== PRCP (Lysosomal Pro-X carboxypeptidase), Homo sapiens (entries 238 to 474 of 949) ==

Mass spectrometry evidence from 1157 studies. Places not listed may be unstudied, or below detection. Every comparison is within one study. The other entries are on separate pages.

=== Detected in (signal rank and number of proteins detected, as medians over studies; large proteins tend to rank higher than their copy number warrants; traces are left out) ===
- Mono-Mac-6 cells; rank 1700 of 6000 (1 study)
- metastatic pancreatic ductal adenocarcinoma tumor; rank 1900 of 7000 (1 study)
- HL-60 cells; rank 1400 of 3700 (4 studies, 1100 to 3200)
- induced neurons; rank 1700 of 5900 (5 studies, 1300 to 4000)
- SW620 cells; rank 1800 of 6500 (5 studies, 1500 to 2100)
- MelJuSo cells; rank 1600 of 5000 (2 studies, 990 to 2200)
- U937 cells; rank 1700 of 5800 (5 studies, 1700 to 3100)
- glomeruli; rank 1400 of 4000 (2 studies, 910 to 1900)
- melanoma; rank 1900 of 7300 (3 studies, 680 to 2300)
- medulloblastoma tumor; rank 2100 of 8300 (1 study)
- SCaBER cells; rank 1700 of 5400 (1 study)
- SNU-423 cells; rank 1800 of 6600 (1 study)
- SK-N-BE(2) cells; rank 1800 of 6600 (2 studies, 1300 to 2300)
- ECRF24 cells; rank 1300 of 3300 (1 study)
- fibroblasts; rank 1900 of 6800 (5 studies, 1300 to 2500)
- skeletal muscle fibers; rank 1300 of 3200 (1 study)
- OV81.2 cells; rank 1900 of 7200 (1 study)
- MM6 cells; rank 1800 of 5900 (1 study)
- N/TERT-1 keratinocytes; rank 1900 of 6900 (1 study)
- tear fluid; rank 1200 of 2700 (4 studies, 770 to 2200)
- organotypic epidermis; rank 1900 of 6700 (1 study)
- feces (microbial community with Homo sapiens); rank 920 of 1600 (1 study)
- HepG2 cells; rank 1900 of 6400 (18 studies, middle half 1200 to 2200)
- Flp-In 293 cells; rank 2000 of 7700 (1 study)
- CD4+CCR6+ T cells; rank 1700 of 5000 (1 study)
- SKM-1 cells; rank 1800 of 6000 (1 study)
- A-498 cells; rank 2000 of 7400 (1 study)
- H460 cells; rank 1900 of 6500 (1 study)
- NCI-H2030 cells; rank 1800 of 5600 (2 studies, 1600 to 2000)
- seminal vesicle; rank 1000 of 1800 (1 study)
- hTERT RPE-1 cells; rank 2000 of 7100 (3 studies, 1800 to 3700)
- DLD-1 cells; rank 1900 of 6600 (5 studies, 1500 to 3300)
- melanoma tumor; rank 1200 of 2700 (1 study)
- OVCAR-8 cells; rank 1900 of 6000 (1 study)
- SK-N-SH cells (Homo sapiens with Severe acute respiratory syndrome coronavirus 2); rank 1600 of 4600 (1 study)
- 92-1 cells; rank 1300 of 2900 (1 study)
- U2OS cells; rank 1900 of 6400 (15 studies, middle half 1300 to 2500)
- embryonic stem cells; rank 2000 of 7100 (6 studies, 1000 to 2500)
- telencephalic organoids; rank 1900 of 5900 (1 study)
- U251 cells; rank 1800 of 5400 (3 studies, 1100 to 1900)
- IGROV1 cells; rank 1800 of 5200 (1 study)
- RCC4 cells; rank 1900 of 6300 (1 study)
- MRC-5 cells; rank 1400 of 3500 (3 studies, 780 to 3400)
- KYSE-270 cells; rank 2200 of 8300 (1 study)
- podocytes; rank 1200 of 2400 (1 study)
- T47D cells; rank 1500 of 3800 (7 studies, 650 to 2900)
- iris; rank 1300 of 2800 (1 study)
- dental pulp stem cells; rank 1600 of 4400 (1 study)
- placental villi; rank 1400 of 3200 (1 study)
- HFE145 cells; rank 1200 of 2400 (1 study)
- THP-1 macrophages; rank 1800 of 5200 (6 studies, 1100 to 3700)
- PNT1A cells; rank 1800 of 5300 (1 study)
- carotid artery; rank 1200 of 2200 (1 study)
- GSC456 glioblastoma stem cells; rank 2100 of 7000 (1 study)
- lung microvascular endothelial cells; rank 1700 of 4600 (1 study)
- iPSC-derived neurons; rank 2100 of 6800 (6 studies, 1600 to 2700)
- KG-1a cells; rank 1900 of 6000 (1 study)
- tumor pericytes; rank 1900 of 5600 (1 study)
- Hs 578T cells; rank 1900 of 5600 (2 studies, 1100 to 2600)
- iPSC-derived neuronal cells; rank 2200 of 7600 (1 study)
- olfactory neuroepithelial cells; rank 1400 of 2900 (1 study)
- exocrine pancreas; rank 2100 of 6700 (1 study)
- glomerulus; rank 1400 of 2900 (2 studies, 1200 to 1500)
- liver; rank 1800 of 4800 (17 studies, middle half 1500 to 2700)
- cerebellum; rank 1600 of 3700 (5 studies, 970 to 2200)
- skull; rank 1700 of 4200 (2 studies, 1400 to 1900)
- UPMM2 cells; rank 1400 of 3000 (1 study)
- medulloblastoma; rank 2300 of 7700 (2 studies, 2000 to 2500)
- neural stem cell spheroids; rank 1300 of 2600 (1 study)
- HFFF2 cells; rank 2100 of 6700 (1 study)
- SW48 cells; rank 1500 of 3400 (1 study)
- neurons; rank 2000 of 5800 (1 study)
- UT-7 cells; rank 2000 of 5900 (1 study)
- hepatocyte spheroids; rank 1400 of 3100 (1 study)
- UPMM3 cells; rank 1500 of 3200 (1 study)
- HEK293T cells (Homo sapiens with Severe acute respiratory syndrome coronavirus 2); rank 1900 of 5200 (1 study)
- amniotic fluid cells; rank 1100 of 1800 (3 studies, 770 to 1600)
- neuroepithelial stem cells; rank 1500 of 3200 (1 study)
- ovarian tumor; rank 2200 of 7300 (3 studies, 2200 to 2700)
- double-positive cells; rank 2000 of 5800 (1 study)
- CD3+ T cells; rank 1500 of 3100 (1 study)
- synovial membrane; rank 2200 of 7000 (1 study)
- right ventricle myocardium; rank 1400 of 2600 (1 study)
- HEK293A cells; rank 1700 of 4400 (1 study)
- WM239A cells; rank 2200 of 7200 (1 study)
- adipocytes; rank 1600 of 3700 (2 studies, 1100 to 2200)
- OCI-AML3 cells; rank 1900 of 5100 (2 studies, 1700 to 2000)
- drain fluid; rank 1000 of 1500 (1 study)
- monocytes; rank 1400 of 2900 (4 studies, 820 to 2400)
- Ewing sarcoma xenograft tumors (Homo sapiens with Mus musculus); rank 2000 of 5600 (1 study)
- CD8+ T cells; rank 1300 of 2400 (2 studies, 1100 to 1500)
- BT-474 cells; rank 2100 of 6100 (3 studies, 720 to 3200)
- gingival crevicular fluid (Homo sapiens with microbial community); rank 1300 of 2500 (1 study)
- glioblastoma stem cells; rank 1500 of 2900 (2 studies, 1100 to 1800)
- U1 cells (Homo sapiens with Human immunodeficiency virus 1); rank 2200 of 6400 (1 study)
- osteoblasts; rank 2300 of 7100 (1 study)
- BLM cells; rank 2400 of 7700 (1 study)
- hTERT-BJ-5ta fibroblasts; rank 1300 of 2300 (1 study)
- MKL-1 cells (Homo sapiens with Merkel cell polyomavirus); rank 1700 of 3900 (1 study)
- C-28/I2 cells; rank 1700 of 3800 (1 study)
- cerebral cortex; rank 2000 of 5600 (3 studies, 1600 to 2900)
- exocrine pancreas parenchyma; rank 2100 of 5900 (1 study)
- SK-N-BE(2)-C cells; rank 1900 of 4700 (1 study)
- lung; rank 2000 of 5300 (6 studies, 1800 to 3200)
- QBI-293 cells; rank 2300 of 7000 (1 study)
- memory T cells; rank 2000 of 5500 (1 study)
- EOL-1 cells; rank 2100 of 5900 (1 study)
- epidermis of skin equivalent; rank 1700 of 3700 (1 study)
- aortic valve; rank 1700 of 3800 (1 study)
- mammary epithelial and breast cancer cell lines; rank 1800 of 4300 (1 study)
- RPE1 cells; rank 1700 of 3800 (4 studies, 700 to 2400)
- placental villi (Homo sapiens with Zika virus); rank 1600 of 3200 (1 study)
- frontal cortex; rank 1800 of 4100 (3 studies, 1800 to 2000)
- AMO-1 cells; rank 2000 of 5300 (1 study)
- stem cell-derived cerebral organoids; rank 2100 of 5600 (1 study)
- N/TERT keratinocytes; rank 1900 of 4700 (1 study)
- patient-derived tumoroids; rank 2300 of 6600 (1 study)
- thymus; rank 1500 of 3100 (1 study)
- A549 cells (Homo sapiens with Influenza A virus); rank 2600 of 8800 (2 studies, 1500 to 3700)
- 22Rv1 cells; rank 2000 of 5000 (6 studies, 1200 to 3800)
- breast tumor; rank 1900 of 4600 (5 studies, 1300 to 2700)
- OCI-AML2 cells; rank 2000 of 5200 (2 studies, 1400 to 2600)
- LX-2 cells; rank 2400 of 7300 (2 studies, 1600 to 3200)
- NB1 cells; rank 2600 of 8300 (2 studies, 2300 to 2800)
- BJ-5ta cells; rank 2300 of 6400 (1 study)
- OPM-2 cells; rank 2500 of 8100 (1 study)
- umbilical cord blood; rank 1300 of 2200 (1 study)
- glioblastoma tumor; rank 1600 of 3100 (1 study)
- GP2d cells; rank 2200 of 6200 (1 study)
- GAMG cells; rank 2400 of 7000 (2 studies, 1500 to 3200)
- LNCaP cells; rank 2300 of 6300 (5 studies, 1500 to 3600)
- limbal epithelial stem cells; rank 1800 of 4100 (1 study)
- TT cells; rank 2600 of 8100 (1 study)
- temporal artery; rank 1900 of 4200 (1 study)
- thoracic aorta; rank 2400 of 6800 (1 study)
- HEK293 cells; rank 2300 of 6600 (39 studies, middle half 1900 to 3300)
- PL-21 cells; rank 2200 of 5700 (1 study)
- Calu-3 cells; rank 2500 of 7400 (1 study)
- RS4;11 cells; rank 2200 of 5800 (1 study)
- A431 cells; rank 2600 of 8000 (2 studies, 2500 to 2700)
- skin organoid epidermis; rank 2500 of 7100 (1 study)
- NCI-H838 cells; rank 1600 of 3100 (1 study)
- HFF cells infected with parasites (Toxoplasma gondii with Homo sapiens); rank 1900 of 4000 (1 study)
- MEL202 R625G-DEG cells; rank 2600 of 7900 (1 study)
- pancreatic islets; rank 2000 of 4700 (3 studies, 2000 to 2300)
- fibroblasts (Homo sapiens with Murine respirovirus); rank 2500 of 7300 (1 study)
- H9 embryonic stem cells; rank 2000 of 4600 (1 study)
- K562 cells; rank 2500 of 6900 (17 studies, middle half 1800 to 3300)
- nasal mucosa; rank 1900 of 4000 (1 study)
- MDA-MB-435 cells; rank 1400 of 2000 (1 study)
- VM-Cub-1 cells; rank 1500 of 2400 (1 study)
- lymphoma cell lines; rank 2900 of 9100 (1 study)
- HMEC-1 cells; rank 1700 of 3300 (1 study)
- muscle-tendon tissue; rank 1700 of 3000 (1 study)
- JeKo-1 cells; rank 2300 of 5500 (1 study)
- T-REx-293 cells; rank 2600 of 7100 (2 studies, 2400 to 2700)
- OVCAR-3 cells; rank 2800 of 8700 (2 studies, 1900 to 3700)
- uterine fluid; rank 1500 of 2400 (1 study)
- BxPC-3 cells; rank 1800 of 3400 (2 studies)
- SW1710 cells; rank 1500 of 2500 (1 study)
- pancreatic cancer cells; rank 2400 of 6300 (3 studies, 1600 to 3400)
- LP-1 cells; rank 2800 of 8100 (1 study)
- SK-MEL-147 cells; rank 2700 of 8000 (1 study)
- Kasumi-1 cells; rank 2400 of 5900 (1 study)
- breast; rank 2500 of 6600 (2 studies, 1500 to 3400)
- PC-3 cells; rank 2500 of 6400 (9 studies, middle half 1900 to 2500)
- neuroblastoma cells; rank 1900 of 3800 (1 study)
- visceral adipose tissue; rank 1500 of 2500 (1 study)
- kidney tubulointerstitium; rank 2500 of 6800 (1 study)
- renal proximal tubular epithelial cells; rank 2700 of 7500 (1 study)
- TEX cells; rank 2500 of 6800 (1 study)
- RD cells; rank 2700 of 7700 (2 studies, 1500 to 3900)
- HEK293T cells; rank 2500 of 6300 (30 studies, middle half 1800 to 3100)
- WaGa cells (Homo sapiens with Merkel cell polyomavirus); rank 2000 of 4200 (1 study)
- SW480 cells; rank 2600 of 6900 (7 studies, 1400 to 3600)
- D283 Med cells; rank 3100 of 9600 (1 study)
- renal proximal tubular epithelial cells (Homo sapiens with BK polyomavirus); rank 2700 of 7500 (1 study)
- pluripotent stem cells; rank 2400 of 5600 (1 study)
- epidermal keratinocytes; rank 1800 of 3400 (2 studies, 1600 to 2000)
- Ramos cells; rank 2500 of 6600 (3 studies, 2200 to 4100)
- anus; rank 1600 of 2600 (1 study)
- CD8+ CAR-T cells; rank 2500 of 6400 (1 study)
- DKFZ-BT66 cells; rank 2400 of 5700 (1 study)
- lung tumor; rank 2400 of 5700 (4 studies, 2100 to 3000)
- mesenchymal stem cells; rank 2200 of 4800 (4 studies, 850 to 3200)
- Hep3B2.1-7 cells; rank 2600 of 6600 (1 study)
- U-87 MG cells; rank 2800 of 7900 (2 studies, 1900 to 3700)
- macrophages; rank 1900 of 3600 (2 studies)
- B cells; rank 2200 of 4900 (2 studies, 1900 to 2500)
- skin; rank 1800 of 3200 (10 studies, middle half 1200 to 2200)
- PeTa cells; rank 1900 of 3700 (1 study)
- mitral valve; rank 1700 of 3000 (1 study)
- AC16 cells; rank 2600 of 6500 (2 studies, 2000 to 3200)
- pleura; rank 2400 of 5500 (1 study)
- Jurkat cells; rank 2600 of 6500 (13 studies, middle half 1800 to 3000)
- skin-derived mast cells; rank 2100 of 4100 (1 study)
- cancer-associated fibroblasts; rank 2700 of 6700 (2 studies, 2100 to 3200)
- dermal microvascular endothelial cells; rank 2700 of 6700 (2 studies, 1800 to 3600)
- HUVEC-CS cells; rank 2500 of 5900 (1 study)
- naive B cells; rank 1900 of 3300 (2 studies, 1200 to 2600)
- THP-1 cells; rank 2600 of 6000 (11 studies, middle half 2000 to 3100)
- Huh7 cells (Homo sapiens with SARS coronavirus); rank 2600 of 6500 (1 study)
- sonicate fluid; rank 1700 of 2700 (1 study)
- SUM159PT cells; rank 2600 of 6000 (4 studies, 1600 to 4800)
- left ventricle myocardium; rank 1700 of 2700 (1 study)
- Caco-2 cells (Homo sapiens with Severe acute respiratory syndrome coronavirus 2); rank 2400 of 5100 (4 studies, 1500 to 3100)
- HMy2.C1R cells; rank 2900 of 7700 (1 study)
- SKOV3-IP1 cells; rank 2600 of 6300 (1 study)
- bone marrow mesenchymal stem cells; rank 2500 of 5500 (2 studies, 1500 to 3400)
- keratinocytes; rank 2100 of 4000 (3 studies, 2000 to 2900)
- gastric cancer cell lines; rank 2900 of 7500 (1 study)
- HFFF-TERT fibroblasts (Homo sapiens with human cytomegalovirus); rank 2500 of 5800 (1 study)
- esophageal epithelium; rank 1700 of 2500 (1 study)
- small airway; rank 1700 of 2600 (1 study)
- Flp-In T-REx 293 cells; rank 3100 of 8300 (1 study)
- MV4-11 cells; rank 2800 of 6700 (5 studies, 2300 to 3900)
- prefrontal cortex; rank 2400 of 5100 (2 studies, 1000 to 3800)
- SK-MEL-2 cells; rank 2700 of 6600 (1 study)
- ERα-CALUX cells; rank 2300 of 4700 (1 study)
- trophectoderm stem cells; rank 1900 of 3000 (1 study)
- Merkel cell carcinoma xenograft tumor (Homo sapiens with Mus musculus); rank 3500 of 11000 (1 study)
- dentate gyrus; rank 2400 of 4900 (1 study)
- HCT116 cells; rank 2600 of 6000 (25 studies, middle half 2300 to 3300)
- olfactory bulb; rank 1900 of 3000 (2 studies, 1800 to 1900)
- SK-N-BE(2) cells (Homo sapiens with Human alphaherpesvirus 3); rank 2600 of 5600 (1 study)
- tonsil; rank 2000 of 3600 (2 studies, 1500 to 2600)
- subcutaneous adipose tissue; rank 2400 of 4800 (2 studies, 1600 to 3100)
- intestine; rank 1700 of 2600 (1 study)
- bronchial epithelial cells; rank 2500 of 5500 (1 study)
- ovarian clear cell carcinoma cells; rank 2700 of 6100 (1 study)
- T cells; rank 2000 of 3500 (4 studies, 680 to 3000)
- urinary bladder; rank 2300 of 4600 (1 study)
- carotid atherosclerotic plaque; rank 2300 of 4400 (1 study)
- esophagus; rank 2600 of 5800 (3 studies, 180 to 3000)
- SGBS preadipocytes; rank 1800 of 2600 (1 study)
- occipital artery; rank 2300 of 4200 (1 study)
- trophectoderm-like cells; rank 3200 of 8600 (1 study)